## Os05g0163000 arginine--tRNA ligase, Oryza sativa [A0A0N7KK73]

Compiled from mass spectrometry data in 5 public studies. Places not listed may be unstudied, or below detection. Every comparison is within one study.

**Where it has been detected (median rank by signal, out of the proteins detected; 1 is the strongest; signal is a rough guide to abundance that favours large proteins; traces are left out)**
leaf | #780 of 7500 (3 studies, 540 to 1600)
seedling | #600 of 4200 (1 study)
seed | #730 of 6000 (1 study)
cultured cells | #1300 of 1900 (1 study)